**EXOC1, Exocyst complex component 1, Homo sapiens (entries 1 to 247 of 742)**

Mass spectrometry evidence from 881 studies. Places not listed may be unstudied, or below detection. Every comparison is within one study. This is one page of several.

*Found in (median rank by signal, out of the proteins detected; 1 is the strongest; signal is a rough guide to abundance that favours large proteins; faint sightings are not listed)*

- placenta barrier model | rank 450 of 7000 (1 study)
- femoral artery | rank 340 of 3600 (1 study)
- foreskin fibroblasts | rank 630 of 7200 (1 study)
- pleura | rank 660 of 5500 (1 study)
- GSC456 glioblastoma stem cells | rank 780 of 7000 (1 study)
- iPSC-derived neural cells | rank 880 of 8300 (1 study)
- LM2 cells | rank 860 of 7400 (1 study)
- blood platelets | rank 600 of 3700 (2 studies, 350 to 860)
- urothelial cells (Homo sapiens with BK polyomavirus) | rank 890 of 7500 (1 study)
- urothelial cells | rank 890 of 7500 (1 study)
- K029A cells | rank 890 of 6600 (1 study)
- MRC-5 cells (Homo sapiens with Simian adenovirus Y25 with Severe acute respiratory syndrome coronavirus 2) | rank 860 of 5900 (1 study)
- organotypic epidermis | rank 920 of 6700 (1 study)
- prefrontal cortex | rank 1000 of 8500 (1 study)
- HFFF-TERT fibroblasts (Homo sapiens with human cytomegalovirus) | rank 860 of 5800 (1 study)
- NCI-H1568 cells | rank 960 of 7200 (1 study)
- iPSC-derived neuronal cells | rank 1000 of 7600 (1 study)
- renal proximal tubular epithelial cells (Homo sapiens with BK polyomavirus) | rank 1000 of 7500 (1 study)
- renal proximal tubular epithelial cells | rank 1000 of 7500 (1 study)
- skin-derived mast cells | rank 760 of 4100 (1 study)
- synovial membrane | rank 1000 of 7000 (1 study)
- osteoblasts | rank 1000 of 7100 (1 study)
- differentiated neural progenitor cells | rank 1000 of 5900 (1 study)
- MCF7 and T47D cells | rank 1200 of 7400 (1 study)
- TIG-3 cells | rank 1100 of 6700 (1 study)
- MAST109 cells | rank 1300 of 8700 (1 study)
- mesangial cells | rank 1100 of 6800 (1 study)
- Mast97 cells | rank 1300 of 8700 (1 study)
- OE33 cells | rank 840 of 3700 (1 study)
- KCNR cells | rank 1300 of 8700 (1 study)
- blastocyst | rank 1100 of 5800 (1 study)
- bone marrow-derived mesenchymal stromal cells | rank 360 of 650 (1 study)
- HFFF-TERT fibroblasts (Homo sapiens with Human betaherpesvirus 5) | rank 1200 of 7000 (2 studies, 950 to 1500)
- kidney tubular epithelial cells | rank 1400 of 9200 (1 study)
- B cells | rank 1000 of 4900 (2 studies, 530 to 1500)
- endothelial colony forming cells | rank 1300 of 8300 (1 study)
- SK-BR-3 cells | rank 1100 of 5600 (1 study)
- TEX cells | rank 1200 of 6800 (1 study)
- cervical squamous cell carcinoma cells | rank 1200 of 6300 (1 study)
- BxPC-3 cells | rank 870 of 3400 (2 studies)
- white matter | rank 1200 of 6900 (1 study)
- iPSC-derived cardioids | rank 1000 of 4600 (1 study)
- THP-1 macrophages (Homo sapiens with Vaccinia virus) | rank 1300 of 7200 (1 study)
- QH cells | rank 910 of 3500 (1 study)
- BT-549 cells | rank 1300 of 7000 (3 studies, 810 to 2700)
- NCI-H929 cells | rank 1400 of 8500 (1 study)
- mesenchymal stem cells | rank 1300 of 6900 (2 studies, 800 to 1800)
- BT-20 cells | rank 1400 of 8100 (1 study)
- T-ALL cells | rank 1400 of 7500 (1 study)
- HFFF2 cells | rank 1300 of 6700 (1 study)
- limbal epithelial stem cells | rank 1100 of 4100 (1 study)
- A673 cells | rank 1300 of 5900 (2 studies, 63 to 2500)
- cancer-associated fibroblasts | rank 1400 of 6700 (2 studies, 750 to 2000)
- iPSC-derived retinal pigment epithelium | rank 1500 of 7600 (1 study)
- MEL202 R625G-DEG cells | rank 1500 of 7900 (1 study)
- endothelial cells | rank 1100 of 4300 (1 study)
- embryoid bodies | rank 1400 of 7200 (1 study)
- SNU-C5 cells (Homo sapiens with Escherichia coli) | rank 1600 of 9100 (1 study)
- HaCaT cells (Homo sapiens with Human alphaherpesvirus 1) | rank 1300 of 5800 (1 study)
- fibroblasts (Homo sapiens with human cytomegalovirus) | rank 1400 of 6600 (1 study)
- MDA-MB-231-LM2 cells | rank 1300 of 5600 (1 study)
- LNCaP AI cells | rank 1400 of 6700 (1 study)
- giant cell tumor of bone cells | rank 1500 of 7000 (1 study)
- pericytes | rank 1400 of 6500 (1 study)
- OCI-Ly1 cells | rank 1600 of 7900 (1 study)
- MUTZ-3 cells | rank 1200 of 4200 (1 study)
- intestinal epithelial cell monolayers | rank 1300 of 5500 (1 study)
- LS1034 cells | rank 1600 of 7900 (1 study)
- fibroblasts (Homo sapiens with Murine respirovirus) | rank 1600 of 7300 (1 study)
- HFFF-TERT fibroblasts | rank 1500 of 6900 (2 studies)
- valve interstitial cells | rank 1600 of 7600 (1 study)
- HPAC cells | rank 1500 of 6100 (1 study)
- SNU-C5 cells | rank 1700 of 8000 (1 study)
- A549-hACE2 cells | rank 1500 of 6700 (1 study)
- metastatic pancreatic ductal adenocarcinoma tumor | rank 1600 of 7000 (1 study)
- A549-hACE2 cells (Homo sapiens with Severe acute respiratory syndrome coronavirus 2) | rank 1500 of 6700 (1 study)
- lung microvascular endothelial cells | rank 1300 of 4600 (1 study)
- HCCLM3 cells | rank 1400 of 5800 (1 study)
- HFFF-TERT fibroblasts (Homo sapiens with Vaccinia virus) | rank 1600 of 6900 (2 studies)
- ovarian clear cell carcinoma cells | rank 1500 of 6100 (1 study)
- HFFF2 cells (Homo sapiens with Human betaherpesvirus 5) | rank 1600 of 6800 (1 study)
- bronchial epithelial cells (Homo sapiens with Severe acute respiratory syndrome-related coronavirus) | rank 1400 of 5400 (1 study)
- T24 cells | rank 1500 of 5700 (3 studies, 960 to 3300)
- pancreatic tumor | rank 1800 of 8200 (2 studies, 1200 to 2300)
- hippocampal graft (Homo sapiens with Mus musculus) | rank 1700 of 7600 (1 study)
- MDA-MB-468 cells | rank 1600 of 6200 (4 studies, 1100 to 2700)
- A-498 cells | rank 1700 of 7400 (1 study)
- craniopharyngioma | rank 1400 of 5300 (1 study)
- adrenal medulla | rank 990 of 2400 (1 study)
- bronchial epithelial cells (Homo sapiens with Severe acute respiratory syndrome coronavirus 2) | rank 1500 of 5400 (1 study)
- trophectoderm-like cells | rank 1900 of 8600 (1 study)
- BJ-5ta cells | rank 1600 of 6400 (1 study)
- osteosarcoma cells | rank 1700 of 7100 (1 study)
- HFE145 cells | rank 1000 of 2400 (1 study)
- colorectal cancer organoids | rank 1600 of 6300 (2 studies, 1300 to 2000)
- induced neurons | rank 1800 of 7600 (3 studies, 1400 to 2000)
- Tig120 fibroblasts | rank 1200 of 3500 (1 study)
- NALM-6 cells | rank 1900 of 8100 (1 study)
- retinal pigment epithelium | rank 1800 of 7100 (1 study)
- Hs 578T cells | rank 1600 of 5600 (2 studies, 1100 to 2100)
- SK-MEL-28 cells | rank 2200 of 11000 (1 study)
- cerebral cortex | rank 1600 of 5500 (4 studies, 1200 to 2000)
- ARPE-19 cells | rank 1700 of 6600 (2 studies, 1100 to 2400)
- iPSC-derived astrocytes (Homo sapiens with JC polyomavirus) | rank 1900 of 7600 (1 study)
- pericytes (Homo sapiens with Human immunodeficiency virus 1 with Severe acute respiratory syndrome coronavirus 2) | rank 1700 of 6500 (1 study)
- bone marrow plasma cells | rank 1700 of 5900 (1 study)
- TT cells | rank 2000 of 8100 (1 study)
- cultured breast cell line | rank 1800 of 6900 (1 study)
- nasal mucosa | rank 1400 of 4000 (1 study)
- cortical organoids | rank 1500 of 4900 (4 studies, 1400 to 2400)
- AGS cells | rank 1600 of 5300 (3 studies, 1600 to 3400)
- medulloblastoma | rank 2000 of 7700 (2 studies, 1700 to 2200)
- SCaBER cells | rank 1600 of 5400 (1 study)
- pericytes (Homo sapiens with Severe acute respiratory syndrome coronavirus 2) | rank 1800 of 6500 (1 study)
- LS180 cells | rank 2400 of 11000 (1 study)
- D283 Med cells | rank 2200 of 9600 (1 study)
- embryonic stem cells | rank 1900 of 7200 (5 studies, 1500 to 3500)
- pancreatic islets | rank 1700 of 5800 (2 studies, 930 to 2500)
- Ewing sarcoma xenograft tumors (Homo sapiens with Mus musculus) | rank 1700 of 5600 (1 study)
- MRC-5 cells | rank 1600 of 4700 (2 studies, 790 to 2400)
- BJ fibroblasts | rank 1100 of 2500 (1 study)
- OVCAR-8 cells | rank 1800 of 6300 (2 studies, 1700 to 1900)
- SaOS-2 cells | rank 1900 of 7000 (1 study)
- low-grade serous ovarian carcinoma cell lines | rank 1700 of 5500 (1 study)
- 1BR3-hTERT cells | rank 2000 of 7400 (1 study)
- KM12 cells | rank 1700 of 5500 (2 studies, 1400 to 2100)
- Panc 10.05 cells | rank 1700 of 5500 (1 study)
- synovial fibroblasts | rank 1800 of 6000 (1 study)
- U1 cells (Homo sapiens with Human immunodeficiency virus 1) | rank 1900 of 6400 (1 study)
- skeletal muscle fibers | rank 1300 of 3200 (1 study)
- testis | rank 1800 of 5700 (1 study)
- iPSC-derived microglia | rank 2000 of 6700 (2 studies, 1300 to 2700)
- hTERT RPE-1 cells | rank 2000 of 7100 (3 studies, 910 to 2500)
- RC-K8 cells | rank 2100 of 7800 (1 study)
- SW1990 cells | rank 2000 of 7000 (1 study)
- prostate cancer organoids | rank 2000 of 7100 (1 study)
- bone marrow mesenchymal stem cells | rank 1800 of 5500 (2 studies, 1300 to 2300)
- A549 cells (Homo sapiens with Simian adenovirus Y25 with Severe acute respiratory syndrome coronavirus 2) | rank 1900 of 6400 (1 study)
- HPNE cells | rank 1700 of 4900 (1 study)
- right atrium | rank 1800 of 5200 (2 studies, 1500 to 2000)
- HEK293T cells (Homo sapiens with Severe acute respiratory syndrome coronavirus 2) | rank 1800 of 5200 (1 study)
- liver spheroids | rank 1900 of 5900 (1 study)
- neurons | rank 1900 of 5800 (1 study)
- CD34+ hematopoietic stem/progenitor cells | rank 2000 of 7000 (1 study)
- head and neck squamous cell carcinoma tumor | rank 2400 of 9200 (1 study)
- HL-60 cells | rank 1900 of 5700 (3 studies, 1600 to 2500)
- OKF6/TERT1 cells | rank 1600 of 4100 (1 study)
- medulloblastoma tumor | rank 2300 of 8300 (1 study)
- AsPC-1 cells | rank 1800 of 5300 (2 studies, 1800 to 1900)
- double-positive cells | rank 1900 of 5800 (1 study)
- thoracic aorta | rank 2100 of 6800 (1 study)
- SH-SY5Y cells | rank 2200 of 7500 (12 studies, middle half 1600 to 2900)
- U-87 MG cells | rank 2200 of 7400 (3 studies, 1900 to 2500)
- KBM-7 cells | rank 2200 of 7500 (1 study)
- skin organoid epidermis | rank 2100 of 7100 (1 study)
- myoblasts | rank 1500 of 3400 (1 study)
- KYSE-270 cells | rank 2300 of 8300 (1 study)
- skeletal muscle | rank 1800 of 5100 (1 study)
- left atrium | rank 1800 of 5300 (1 study)
- 1321N1 cells | rank 2700 of 11000 (1 study)
- melanoma | rank 2200 of 7300 (3 studies, 1500 to 3300)
- iPSC-derived myoblasts | rank 1900 of 5700 (1 study)
- GP2d cells | rank 2000 of 6200 (1 study)
- myoblasts (Homo sapiens with Zika virus) | rank 1500 of 3300 (1 study)
- mammary epithelial and breast cancer cell lines | rank 1700 of 4300 (1 study)
- cultured adipocytes | rank 2000 of 6000 (1 study)
- skeletal muscle myotubes | rank 1500 of 3300 (1 study)
- WM239A cells | rank 2200 of 7200 (1 study)
- JJN-3 cells | rank 2400 of 8400 (1 study)
- Capan-2 cells | rank 1800 of 4900 (1 study)
- RPE1 cells | rank 1800 of 4600 (3 studies, 1100 to 2000)
- CHME3 cells | rank 1600 of 3800 (1 study)
- keratinocytes | rank 1700 of 4200 (5 studies, 1100 to 2200)
- tumor | rank 2100 of 6200 (1 study)
- GAMG cells | rank 2200 of 7000 (2 studies, 1700 to 2700)
- brain organoids (Homo sapiens with Oropouche virus) | rank 1900 of 5200 (1 study)
- skin mast cells | rank 1400 of 2900 (1 study)
- placental villi (Homo sapiens with Zika virus) | rank 1500 of 3200 (1 study)
- iPSC-derived dopaminergic neurons | rank 2500 of 8800 (1 study)
- glioma stem cells | rank 2500 of 8500 (2 studies, 1800 to 3100)
- kidney tubules | rank 1900 of 5000 (1 study)
- COR-L24 cells | rank 2500 of 8500 (1 study)
- bronchoalveolar lavage fluid | rank 1800 of 4600 (1 study)
- Flp-In 293 cells | rank 2400 of 7700 (1 study)
- iPSC-derived astrocytes | rank 2200 of 6800 (4 studies, 500 to 3000)
- NCI-H660 cells | rank 2600 of 9500 (1 study)
- urothelial tumoroids | rank 1700 of 3800 (1 study)
- liver sinusoidal endothelial cells | rank 2200 of 6800 (1 study)
- induced hepatocytes | rank 2100 of 5900 (1 study)
- lentoid bodies | rank 2600 of 8700 (1 study)
- adipose tissue mast cells | rank 1500 of 3000 (1 study)
- DKFZ-BT66 cells | rank 2100 of 5700 (1 study)
- myocardium | rank 2100 of 6000 (1 study)
- monocyte-derived macrophages | rank 2100 of 5700 (5 studies, 1500 to 3200)
- skull bone marrow | rank 1800 of 4300 (1 study)
- premotor cortex | rank 1700 of 3700 (1 study)
- BT-474 cells | rank 2100 of 5800 (4 studies, 1500 to 3400)
- CA1 region of hippocampus | rank 2000 of 5300 (1 study)
- cancer cell lines | rank 2300 of 6900 (2 studies, 1200 to 3500)
- nasal epithelium ALI culture (Homo sapiens with Severe acute respiratory syndrome coronavirus 2) | rank 1800 of 4300 (1 study)
- hippocampus | rank 1800 of 4200 (3 studies, 1500 to 2500)
- lymphoma cell lines | rank 2700 of 9100 (1 study)
- placental villi | rank 1600 of 3200 (1 study)
- HLE-B3 cells | rank 1900 of 4600 (1 study)
- frontal cortex | rank 1800 of 4100 (3 studies, 1200 to 2000)
- nasal epithelium ALI culture | rank 1900 of 4300 (1 study)
- epithelial cells | rank 1500 of 2900 (1 study)
- SCC13 cells | rank 1900 of 4400 (1 study)
- H441 cells | rank 2500 of 7600 (3 studies, 2000 to 2800)
- luminal progenitor cells | rank 2200 of 5800 (1 study)
- temporal cortex | rank 2000 of 4800 (2 studies, 1900 to 2000)
- trophectoderm stem cells | rank 1600 of 3000 (1 study)
- glioblastoma stem cells | rank 1700 of 3400 (1 study)
- RKO cells | rank 2400 of 7000 (5 studies, 1000 to 3000)
- Huh7 cells (Homo sapiens with SARS coronavirus) | rank 2300 of 6500 (1 study)
- LX-2 cells | rank 2400 of 7300 (2 studies, 2300 to 2600)
- OECM-1 cells | rank 2300 of 6700 (1 study)
- QBI-293 cells | rank 2400 of 7000 (1 study)
- thyroid gland | rank 1800 of 4100 (2 studies, 1500 to 2200)
- SW620 cells | rank 2300 of 6700 (4 studies, 2200 to 3600)
- glioblastoma tumor | rank 1600 of 3100 (1 study)
- U2OS cells | rank 2400 of 6700 (12 studies, middle half 1900 to 2500)
- MDA-MB-231 cells | rank 2200 of 5700 (23 studies, middle half 1400 to 2400)
- cartilage chondrocytes | rank 1600 of 3100 (1 study)
- bronchial epithelial cells | rank 2000 of 4600 (2 studies, 1400 to 2600)
- mammary xenograft tumor (Homo sapiens with Mus musculus) | rank 2600 of 8100 (1 study)
- U251 cells | rank 2100 of 5400 (3 studies, 1500 to 2600)
- dermal microvascular endothelial cells | rank 2400 of 6700 (2 studies, 1400 to 3400)
- esophagus | rank 2200 of 5900 (2 studies, 1400 to 3100)
- SW1463 cells | rank 2700 of 8600 (1 study)
- enteroids | rank 2300 of 6300 (1 study)
- gingival crevicular fluid (Homo sapiens with microbial community) | rank 1400 of 2500 (1 study)
- KM12L4a cells | rank 2200 of 5600 (1 study)
- H4 cells | rank 2100 of 5100 (1 study)
- HaCaT cells | rank 2500 of 7100 (4 studies, 1300 to 3300)
- dermal lymphatic endothelial cells | rank 2000 of 4600 (1 study)
- NB1 cells | rank 2700 of 8300 (2 studies, 2000 to 3400)
- hESC-derived organoids | rank 2500 of 7200 (1 study)
- UPMM3 cells | rank 1700 of 3200 (1 study)
- Ewing sarcoma cells | rank 2500 of 7300 (1 study)
- proximal tubular epithelial cells | rank 2400 of 6400 (1 study)
- MCF-7 cells | rank 2400 of 6600 (19 studies, middle half 1400 to 2700)
- astrocytes | rank 2000 of 4800 (2 studies, 1900 to 2200)
- aortic endothelial cells | rank 2300 of 6100 (2 studies, 1500 to 3200)
- T47D cells | rank 2200 of 5600 (5 studies, 760 to 3500)
- Huh7 cells (Homo sapiens with MERS coronavirus) | rank 2500 of 6900 (1 study)
- iPSC-derived macrophages | rank 2500 of 7200 (2 studies, 2500 to 2600)